# I79_019246 (Small ribosomal subunit protein uS13), Cricetulus griseus

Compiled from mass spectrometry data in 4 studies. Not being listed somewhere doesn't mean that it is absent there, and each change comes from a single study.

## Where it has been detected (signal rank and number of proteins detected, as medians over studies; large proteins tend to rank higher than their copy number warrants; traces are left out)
- CHO-K1GS cells — no. 290 of 4700 (1 study)
- CHO-K1 cells — no. 840 of 4400 (3 studies, 32 to 1000)

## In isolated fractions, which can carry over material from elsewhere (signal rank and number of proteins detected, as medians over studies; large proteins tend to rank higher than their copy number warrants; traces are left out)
- CHO cells, subcellular fractions pooled — no. 420 of 4600 (1 study)